== TPRG1L (Tumor protein p63 regulated 1 like), Sus scrofa ==

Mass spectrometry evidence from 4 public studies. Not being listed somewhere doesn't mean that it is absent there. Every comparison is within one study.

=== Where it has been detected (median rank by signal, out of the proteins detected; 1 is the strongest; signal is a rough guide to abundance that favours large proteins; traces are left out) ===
caudate nucleus; no. 1600 of 5100 (1 study)
cerebral cortex; no. 1700 of 4600 (1 study)
granulosa cells; no. 2800 of 4300 (1 study)
pancreatic ductal organoids; no. 4500 of 8300 (1 study)

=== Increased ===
6 months vs 0 months old, large-body Lijiang pigs — longissimus dorsi muscle of large-body Lijiang pigs — 2.3x (n=3)
6 months vs 0 months old, small-body Lijiang pigs — longissimus dorsi muscle of small-body Lijiang pigs — 1.7x (n=3)